**WD repeat domain 1 (WDR1), Oryctolagus cuniculus**

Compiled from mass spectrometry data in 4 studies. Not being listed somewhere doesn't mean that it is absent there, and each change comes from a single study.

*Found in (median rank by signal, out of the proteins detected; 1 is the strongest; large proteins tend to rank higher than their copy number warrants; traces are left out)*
- seminal plasma	#110 of 460 (1 study)
- heart left ventricle	#380 of 4300 (1 study)
- liver	#630 of 1100 (1 study)
- liver (Oryctolagus cuniculus with Rabbit haemorrhagic disease virus)	#750 of 1200 (1 study)

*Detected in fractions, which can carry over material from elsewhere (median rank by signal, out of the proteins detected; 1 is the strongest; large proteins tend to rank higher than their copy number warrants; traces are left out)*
- brain, extracellular vesicles	#210 of 1600 (1 study)
- sperm, membranes	#200 of 680 (1 study)